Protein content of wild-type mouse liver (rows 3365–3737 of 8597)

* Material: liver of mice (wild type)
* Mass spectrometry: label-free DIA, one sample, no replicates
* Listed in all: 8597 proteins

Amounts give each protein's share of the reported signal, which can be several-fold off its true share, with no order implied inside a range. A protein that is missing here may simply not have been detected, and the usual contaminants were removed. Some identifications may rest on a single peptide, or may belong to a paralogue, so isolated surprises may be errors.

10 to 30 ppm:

| gene | name |
| --- | --- |
| Aars2 | Alanine--tRNA ligase, mitochondrial |
| Abcc3 | ATP-binding cassette sub-family C member 3 |
| Abhd12 | Lysophosphatidylserine lipase ABHD12 |
| Abhd13 | Protein ABHD13 |
| Abhd3 | Phospholipase ABHD3 |
| Abi1 | Abl interactor 1 |
| Abi2 | Abl interactor 2 |
| Ablim1 | Actin-binding LIM protein 1 |
| Acmsd | 2-amino-3-carboxymuconate-6-semialdehyde decarboxylase |
| Actbl2 | Beta-actin-like protein 2 |
| Actr10 | Actin-related protein 10 |
| Adam10 | Disintegrin and metalloproteinase domain-containing protein 10 |
| Afg1l | AFG1-like ATPase |
| Afm | Afamin |
| Agfg1 | Arf-GAP domain and FG repeat-containing protein 1 |
| Agtrap | Type-1 angiotensin II receptor-associated protein |
| Ahsa2 | Activator of 90 kDa heat shock protein ATPase homolog 2 |
| Aif1 | Allograft inflammatory factor 1 |
| Akap12 | A-kinase anchor protein 12 |
| Alg3 | Dol-P-Man:Man(5)GlcNAc(2)-PP-Dol alpha-1,3-mannosyltransferase |
| Amz2 | Archaemetzincin-2 |
| Ankrd28 | Serine/threonine-protein phosphatase 6 regulatory ankyrin repeat subunit A |
| Ankrd46 | Ankyrin repeat domain-containing protein 46 |
| Aox1 | Aldehyde oxidase 1 |
| Apof | Apolipoprotein F |
| Aqp11 | Aquaporin-11 |
| Arfip1 | Arfaptin-1 |
| Arhgap30 | Rho GTPase-activating protein 30 |
| Arhgdib | Rho GDP-dissociation inhibitor 2 |
| Arhgef6 | Rho guanine nucleotide exchange factor 6 |
| Arpp19 | cAMP-regulated phosphoprotein 19 |
| Arrb2 | Beta-arrestin-2 |
| Asb11 | Ankyrin repeat and SOCS box protein 11 |
| Atg2a | Autophagy-related protein 2 homolog A |
| Atg4c | Cysteine protease ATG4C |
| Atp2b1 | Plasma membrane calcium-transporting ATPase 1 |
| Atp6v1f | V-type proton ATPase subunit F |
| Atxn2l | Ataxin-2-like protein |
| Baiap2l1 | BAR/IMD domain-containing adapter protein 2-like 1 |
| Bcas3 | BCAS3 microtubule associated cell migration factor |
| Bcat2 | Branched-chain-amino-acid aminotransferase, mitochondrial |
| Bco2 | Carotenoid-cleaving dioxygenase, mitochondrial |
| Bola1 | BolA-like protein 1 |
| Btd | Biotinidase |
| Bysl | Bystin |
| C8a | Complement component C8 alpha chain |
| Camkmt | Calmodulin-lysine N-methyltransferase |
| Cavin1 | Caveolae-associated protein 1 |
| Ccdc93 | Coiled-coil domain-containing protein 93 |
| Cdc123 | Translation initiation factor eIF2 assembly protein |
| Cdcp1 | CUB domain-containing protein 1 |
| Cdh1 | Cadherin-1 |
| Cdk6 | Cyclin-dependent kinase 6 |
| Cdk9 | Cyclin-dependent kinase 9 |
| Cdkn2c | Cyclin-dependent kinase 4 inhibitor C |
| Ceacam1 | Cell adhesion molecule CEACAM1 |
| Cenpv | Centromere protein V |
| Cep135 | Centrosomal protein of 135 kDa |
| Cep350 | Centrosome-associated protein 350 |
| Ces3b | Carboxylesterase 3B |
| Chac2 | Putative glutathione-specific gamma-glutamylcyclotransferase 2 |
| Chil3 | Chitinase-like protein 3 |
| Chmp2a | Charged multivesicular body protein 2a |
| Chmp6 | Charged multivesicular body protein 6 |
| Ciao1 | Probable cytosolic iron-sulfur protein assembly protein CIAO1 |
| Clasp1 | CLIP-associating protein 1 |
| Clec1b | C-type lectin domain family 1 member B |
| Clec3b | Tetranectin |
| Clip1 | CAP-Gly domain-containing linker protein 1 |
| Cmas | N-acylneuraminate cytidylyltransferase |
| Cmtm8 | CKLF-like MARVEL transmembrane domain-containing protein 8 |
| Cnbp | CCHC-type zinc finger nucleic acid binding protein |
| Cnot1 | CCR4-NOT transcription complex subunit 1 |
| Cnp | 2',3'-cyclic-nucleotide 3'-phosphodiesterase |
| Cnpy4 | Protein canopy homolog 4 |
| Coa6 | Cytochrome c oxidase assembly factor 6 homolog |
| Cog6 | Conserved oligomeric Golgi complex subunit 6 |
| Cog7 | Conserved oligomeric Golgi complex subunit 7 |
| Commd6 | COMM domain-containing protein 6 |
| Commd7 | COMM domain-containing protein 7 |
| Cpsf3 | Cleavage and polyadenylation specificity factor subunit 3 |
| Crmp1 | Dihydropyrimidinase-related protein 1 |
| Ctbp1 | C-terminal-binding protein 1 |
| Ctbp2 | C-terminal-binding protein 2 |
| Ctps2 | CTP synthase 2 |
| Cwf19l1 | CWF19-like protein 1 |
| Cygb | Cytoglobin |
| Cyp2c38 | Cytochrome P450 2C38 |
| Cyth1 | Cytohesin-1 |
| Dapk2 | Death-associated protein kinase 2 |
| Dhx29 | ATP-dependent RNA helicase DHX29 |
| Dhx58 | ATP-dependent RNA helicase DHX58 |
| Diablo | Diablo IAP-binding mitochondrial protein |
| Dkc1 | H/ACA ribonucleoprotein complex subunit DKC1 |
| Dlc1 | Rho GTPase-activating protein 7 |
| Dmac2l | ATP synthase subunit s, mitochondrial |
| Dnajb2 | DnaJ homolog subfamily B member 2 |
| Dock1 | Dedicator of cytokinesis protein 1 |
| Dpagt1 | UDP-N-acetylglucosamine--dolichyl-phosphate N-acetylglucosaminephosphotransferase |
| Dym | Dymeclin |
| Ehmt2 | Histone-lysine N-methyltransferase EHMT2 |
| Ell | RNA polymerase II elongation factor ELL |
| Elp5 | Elongator complex protein 5 |
| Emc10 | ER membrane protein complex subunit 10 |
| Eml5 | Echinoderm microtubule-associated protein-like 5 |
| Endod1 | Endonuclease domain-containing 1 protein |
| Enpp2 | Autotaxin |
| Epb41l2 | Band 4.1-like protein 2 |
| Epn3 | Epsin-3 |
| Eppk1 | Epiplakin |
| Ergic3 | Endoplasmic reticulum-Golgi intermediate compartment protein 3 |
| Evi5 | Ecotropic viral integration site 5 protein |
| Exosc5 | Exosome complex component RRP46 |
| Exosc6 | Exosome complex component MTR3 |
| Ezr | Ezrin |
| Faf1 | FAS-associated factor 1 |
| Fam177a1 | Protein FAM177A1 |
| Fam76b | Protein FAM76B |
| Fam91a1 | Protein FAM91A1 |
| Fars2 | Phenylalanine--tRNA ligase, mitochondrial |
| Fas | Tumor necrosis factor receptor superfamily member 6 |
| Fcer1g | High affinity immunoglobulin epsilon receptor subunit gamma |
| Fcsk | L-fucose kinase |
| Fhip2a | FHF complex subunit HOOK interacting protein 2A |
| Fnta | Protein farnesyltransferase/geranylgeranyltransferase type-1 subunit alpha |
| Fzd1 | Frizzled-1 |
| Gabarapl1 | Gamma-aminobutyric acid receptor-associated protein-like 1 |
| Gas2 | Growth arrest-specific protein 2 |
| Gatb | Glutamyl-tRNA(Gln) amidotransferase subunit B, mitochondrial |
| Gbp1 | Guanylate-binding protein 1 |
| Gbp3 | Guanylate-binding protein 3 |
| Gid8 | Glucose-induced degradation protein 8 homolog |
| Glmp | Glycosylated lysosomal membrane protein |
| Gltp | Glycolipid transfer protein |
| Glyr1 | Cytokine-like nuclear factor N-PAC |
| Gmfg | Glia maturation factor gamma |
| Gmpr | GMP reductase 1 |
| Golga4 | Golgin subfamily A member 4 |
| Golga7 | Golgin subfamily A member 7 |
| Guk1 | Guanylate kinase |
| Gypa | Glycophorin-A |
| Gys1 | Glycogen [starch] synthase, muscle |
| H2-Aa | H-2 class II histocompatibility antigen, A-B alpha chain |
| H2-Q7 | H-2 class I histocompatibility antigen, Q7 alpha chain |
| H2bc21 | Histone H2B type 2-E |
| Haus1 | HAUS augmin-like complex subunit 1 |
| Hbb-y | Hemoglobin subunit epsilon-Y2 |
| Hgs | Hepatocyte growth factor-regulated tyrosine kinase substrate |
| Hgsnat | Heparan-alpha-glucosaminide N-acetyltransferase |
| Hmgn1 | Non-histone chromosomal protein HMG-14 |
| Hook1 | Protein Hook homolog 1 |
| Hook3 | Protein Hook homolog 3 |
| Hras | GTPase HRas |
| Hsd3b1 | 3 beta-hydroxysteroid dehydrogenase/Delta 5-->4-isomerase type 1 |
| Hspa12b | Heat shock 70 kDa protein 12B |
| Hspa1b/Hspa1a | Heat shock 70 kDa protein 1B |
| Hspa4l | Heat shock 70 kDa protein 4L |
| Htatsf1 | 17S U2 SnRNP complex component HTATSF1 |
| Hyal1 | Hyaluronidase-1 |
| Hyal2 | Hyaluronidase-2 |
| Idnk | Probable gluconokinase |
| Ifi204 | Interferon-activable protein 204 |
| Ighv1-62-3/Ighv1-72 | Ig heavy chain V region 186-1 |
| Ilkap | Integrin-linked kinase-associated serine/threonine phosphatase 2C |
| Ints3 | Integrator complex subunit 3 |
| Ipo9 | Importin-9 |
| Irak2 | Interleukin-1 receptor-associated kinase-like 2 |
| Itga5 | Integrin alpha-5 |
| Itih1 | Inter-alpha-trypsin inhibitor heavy chain H1 |
| Jak1 | Tyrosine-protein kinase JAK1 |
| Kank2 | KN motif and ankyrin repeat domain-containing protein 2 |
| Kdm2a | Lysine-specific demethylase 2A |
| Kdm5a | Lysine-specific demethylase 5A |
| Klb | Beta-klotho |
| Klc4 | Kinesin light chain 4 |
| Klhl2 | Kelch-like protein 2 |
| Klk1b8/Klk1b26 | Kallikrein 1-related peptidase b8 |
| Ktn1 | Kinectin |
| Lamb1 | Laminin subunit beta-1 |
| Lamtor3 | Ragulator complex protein LAMTOR3 |
| Lamtor5 | Ragulator complex protein LAMTOR5 |
| Lars2 | Probable leucine--tRNA ligase, mitochondrial |
| Lgals4 | Galectin-4 |
| Lin7c | Protein lin-7 homolog C |
| Lmf1 | Lipase maturation factor 1 |
| Lpar6 | Lysophosphatidic acid receptor 6 |
| Lpin2 | Phosphatidate phosphatase LPIN2 |
| Lrrc57 | Leucine-rich repeat-containing protein 57 |
| Lsm12 | Protein LSM12 |
| Lsr | Lipolysis-stimulated lipoprotein receptor |
| Luc7l | Putative RNA-binding protein Luc7-like 1 |
| Ly6e | Lymphocyte antigen 6E |
| Maea | E3 ubiquitin-protein transferase MAEA |
| Man2b2 | Epididymis-specific alpha-mannosidase |
| Mapkap1 | Target of rapamycin complex 2 subunit MAPKAP1 |
| Mapkapk2 | MAP kinase-activated protein kinase 2 |
| Mapre3 | Microtubule-associated protein RP/EB family member 3 |
| Marcksl1 | MARCKS-related protein |
| Mcm7 | DNA replication licensing factor MCM7 |
| Mgat2 | Alpha-1,6-mannosyl-glycoprotein 2-beta-N-acetylglucosaminyltransferase |
| Mief1 | Mitochondrial dynamics protein MID51 |
| Mob2 | MOB kinase activator 2 |
| Mob3c | MOB kinase activator 3C |
| Mon2 | Protein MON2 homolog |
| Mrpl16 | Large ribosomal subunit protein uL16m |
| Mrpl27 | Large ribosomal subunit protein bL27m |
| Mrpl32 | Large ribosomal subunit protein bL32m |
| Mrpl42 | Large ribosomal subunit protein mL42 |
| Mrpl48 | Large ribosomal subunit protein mL48 |
| Mrps2 | Small ribosomal subunit protein uS2m |
| Msi2 | RNA-binding protein Musashi homolog 2 |
| Mtnd4 | NADH-ubiquinone oxidoreductase chain 4 |
| Mtpap | Poly(A) RNA polymerase, mitochondrial |
| Mtss1 | Protein MTSS 1 |
| Mvd | Diphosphomevalonate decarboxylase |
| Myef2 | Myelin expression factor 2 |
| Myl9 | Myosin regulatory light polypeptide 9 |
| Myo6 | Unconventional myosin-VI |
| Naa10 | N-alpha-acetyltransferase 10 |
| Naalad2 | N-acetylated-alpha-linked acidic dipeptidase 2 |
| Nadk | NAD kinase |
| Nars2 | Asparaginyl-tRNA synthetase |
| Ndufaf3 | NADH dehydrogenase [ubiquinone] 1 alpha subcomplex assembly factor 3 |
| Nfib | Nuclear factor 1 B-type |
| Ngef | Ephexin-1 |
| Nmnat1 | Nicotinamide/nicotinic acid mononucleotide adenylyltransferase 1 |
| Nop16 | Nucleolar protein 16 |
| Nptn | Neuroplastin |
| Nudcd1 | NudC domain-containing protein 1 |
| Nufip2 | FMR1-interacting protein NUFIP2 |
| Nup35 | Nucleoporin NUP35 |
| Odr4 | Protein odr-4 homolog |
| Oxa1l | Mitochondrial inner membrane protein OXA1L |
| Oxct1 | Succinyl-CoA:3-ketoacid coenzyme A transferase 1, mitochondrial |
| Palmd | Palmdelphin |
| Pank4 | 4'-phosphopantetheine phosphatase |
| Parp1 | Poly [ADP-ribose] polymerase 1 |
| Pask | PAS domain-containing serine/threonine-protein kinase |
| Pde12 | 2',5'-phosphodiesterase 12 |
| Pex26 | Peroxisome assembly protein 26 |
| Pex3 | Peroxisomal biogenesis factor 3 |
| Pfdn5 | Prefoldin subunit 5 |
| Pgam5 | Serine/threonine-protein phosphatase PGAM5, mitochondrial |
| Pgghg | Protein-glucosylgalactosylhydroxylysine glucosidase |
| Pgpep1 | Pyroglutamyl-peptidase 1 |
| Phkb | Phosphorylase b kinase regulatory subunit beta |
| Phykpl | 5-phosphohydroxy-L-lysine phospho-lyase |
| Pi4ka | Phosphatidylinositol 4-kinase alpha |
| Pid1 | PTB-containing, cubilin and LRP1-interacting protein |
| Pigr | Polymeric immunoglobulin receptor |
| Pigs | GPI-anchor transamidase component PIGS |
| Pik3cg | Phosphatidylinositol 4,5-bisphosphate 3-kinase catalytic subunit gamma isoform |
| Pin1 | Peptidyl-prolyl cis-trans isomerase NIMA-interacting 1 |
| Plbd2 | Putative phospholipase B-like 2 |
| Plod1 | Procollagen-lysine,2-oxoglutarate 5-dioxygenase 1 |
| Polr2b | DNA-directed RNA polymerase II subunit RPB2 |
| Polr2e | DNA-directed RNA polymerases I, II, and III subunit RPABC1 |
| Polr2l | DNA-directed RNA polymerases I, II, and III subunit RPABC5 |
| Ppp1r14c | Protein phosphatase 1 regulatory subunit 14C |
| Ppp1r21 | Protein phosphatase 1 regulatory subunit 21 |
| Ppp3ca | Protein phosphatase 3 catalytic subunit alpha |
| Ppp4r3a | Serine/threonine-protein phosphatase 4 regulatory subunit 3A |
| Ppt2 | Lysosomal thioesterase PPT2 |
| Prkaa1 | 5'-AMP-activated protein kinase catalytic subunit alpha-1 |
| Prkcd | Protein kinase C delta type |
| Prkci | Protein kinase C iota type |
| Psip1 | PC4 and SFRS1-interacting protein |
| Psmd10 | 26S proteasome non-ATPase regulatory subunit 10 |
| Psph | Phosphoserine phosphatase |
| Ptdss1 | Phosphatidylserine synthase 1 |
| Rab35 | Ras-related protein Rab-35 |
| Rabgap1l | Rab GTPase-activating protein 1-like |
| Rad23a | UV excision repair protein RAD23 homolog A |
| Raf1 | RAF proto-oncogene serine/threonine-protein kinase |
| Rai14 | Ankycorbin |
| Rbks | Ribokinase |
| Rbm17 | Splicing factor 45 |
| Rmnd1 | Required for meiotic nuclear division protein 1 homolog |
| Rnf185 | E3 ubiquitin-protein ligase RNF185 |
| Rpgrip1l | Protein fantom |
| Rras2 | Ras-related protein R-Ras2 |
| Rufy1 | RUN and FYVE domain-containing protein 1 |
| S100g | Protein S100-G |
| Safb | Scaffold attachment factor B1 |
| Safb2 | Scaffold attachment factor B2 |
| Scamp3 | Secretory carrier-associated membrane protein 3 |
| Scyl2 | SCY1-like protein 2 |
| Sec11c | Signal peptidase complex catalytic subunit SEC11C |
| Sel1l | Protein sel-1 homolog 1 |
| Serpinb1a | Leukocyte elastase inhibitor A |
| Sfr1 | Swi5-dependent recombination DNA repair protein 1 homolog |
| Sgk2 | Serine/threonine-protein kinase Sgk2 |
| Sil1 | Nucleotide exchange factor SIL1 |
| Slc12a6 | Solute carrier family 12 member 6 |
| Slc17a2 | Sodium-dependent phosphate transport protein 3 |
| Slc25a17 | Peroxisomal membrane protein PMP34 |
| Slc25a40 | Mitochondrial glutathione transporter SLC25A40 |
| Slc27a4 | Long-chain fatty acid transport protein 4 |
| Slc30a1 | Proton-coupled zinc antiporter SLC30A1 |
| Slc35b1 | Solute carrier family 35 member B1 |
| Slc4a1 | Band 3 anion transport protein |
| Slk | STE20-like serine/threonine-protein kinase |
| Smarcd2 | SWI/SNF-related matrix-associated actin-dependent regulator of chromatin subfamily D member 2 |
| Smarce1 | SWI/SNF-related matrix-associated actin-dependent regulator of chromatin subfamily E member 1 |
| Snap29 | Synaptosomal-associated protein 29 |
| Snrnp27 | U4/U6.U5 small nuclear ribonucleoprotein 27 kDa protein |
| Snta1 | Alpha-1-syntrophin |
| Snw1 | SNW domain-containing protein 1 |
| Snx27 | Sorting nexin-27 |
| Sp100 | Nuclear autoantigen Sp-100 |
| Spag7 | Sperm-associated antigen 7 |
| Spast | Spastin |
| Sphk2 | Sphingosine kinase 2 |
| Sqle | Squalene monooxygenase |
| Srd5a3 | Polyprenal reductase |
| Ssu72 | RNA polymerase II subunit A C-terminal domain phosphatase SSU72 |
| Stam2 | Signal transducing adapter molecule 2 |
| Stat6 | Signal transducer and transcription activator 6 |
| Stx8 | Syntaxin-8 |
| Syne2 | Nesprin-2 |
| Szrd1 | SUZ RNA-binding domain-containing |
| Tada3 | Transcriptional adapter 3 |
| Tapt1 | Transmembrane anterior posterior transformation protein 1 |
| Tas2r134 | Taste receptor type 2 member 134 |
| Tasp1 | Threonine aspartase 1 |
| Tax1bp3 | Tax1-binding protein 3 |
| Tbc1d17 | TBC1 domain family member 17 |
| Tbc1d5 | TBC1 domain family member 5 |
| Tbx3 | T-box transcription factor TBX3 |
| Tgfbi | Transforming growth factor-beta-induced protein ig-h3 |
| Thnsl1 | Threonine synthase-like 1 |
| Thoc3 | THO complex subunit 3 |
| Thop1 | Thimet oligopeptidase |
| Timm21 | Mitochondrial import inner membrane translocase subunit Tim21 |
| Tjp2 | Tight junction protein 2 |
| Tjp3 | Tight junction protein ZO-3 |
| Tmed1 | Transmembrane emp24 domain-containing protein 1 |
| Tmprss6 | Transmembrane protease serine 6 |
| Tnnc2 | Troponin C, skeletal muscle |
| Tomm7 | Mitochondrial import receptor subunit TOM7 homolog |
| Top1 | DNA topoisomerase 1 |
| Tor2a | Torsin-2A |
| Trappc4 | Trafficking protein particle complex subunit 4 |
| Trmt10c | tRNA methyltransferase 10 homolog C |
| Tsc22d4 | TSC22 domain family protein 4 |
| Tspan9 | Tetraspanin-9 |
| Tut1 | Speckle targeted PIP5K1A-regulated poly(A) polymerase |
| Txlna | Alpha-taxilin |
| Ube2f | NEDD8-conjugating enzyme UBE2F |
| Ube2g1 | Ubiquitin-conjugating enzyme E2 G1 |
| Ube2z | Ubiquitin-conjugating enzyme E2 Z |
| Ubtf | Nucleolar transcription factor 1 |
| Uck2 | Uridine-cytidine kinase 2 |
| Upp1 | Uridine phosphorylase 1 |
| Usf1 | Upstream stimulatory factor 1 |
| Usp24 | Ubiquitin carboxyl-terminal hydrolase 24 |
| Usp25 | Ubiquitin carboxyl-terminal hydrolase 25 |
| Vamp5 | Vesicle-associated membrane protein 5 |
| Vnn1 | Pantetheinase |
| Vps13a | Intermembrane lipid transfer protein VPS13A |
| Vps26c | Vacuolar protein sorting-associated protein 26C |
| Vps53 | Vacuolar protein sorting-associated protein 53 homolog |
| Washc2 | WASH complex subunit 2 |
| Wdr18 | WD repeat-containing protein 18 |
| Wwc2 | Protein WWC2 |
| Xlr5c | X-linked lymphocyte-regulated protein 5C |
| Xrn1 | 5'-3' exoribonuclease 1 |
| Ythdf1 | YTH domain-containing family protein 1 |
| Ythdf2 | YTH domain-containing family protein 2 |
| Zcchc8 | Zinc finger CCHC domain-containing protein 8 |
| Znf672 | Zinc finger protein 672 |
| Zranb2 | Zinc finger Ran-binding domain-containing protein 2 |
| Zyx | Zyxin |